LSM12 (Protein LSM12) in Bos taurus

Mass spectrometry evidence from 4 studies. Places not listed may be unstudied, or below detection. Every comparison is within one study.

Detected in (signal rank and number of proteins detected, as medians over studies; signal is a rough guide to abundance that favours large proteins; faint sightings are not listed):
myoblasts — #460 of 4800 (1 study)
MDBK cells (Bos taurus with Caprine alphaherpesvirus 1) — #880 of 3100 (1 study)
MDBK cells — #900 of 3100 (1 study)
blastocyst — #1400 of 2300 (1 study)
kidney — #3300 of 5200 (1 study)

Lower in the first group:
conventional differentiation medium vs undifferentiated myoblasts in myoblast medium, in primary bovine myoblast lines derived from skeletal muscle and expanded in culture: 1.9× (n=2)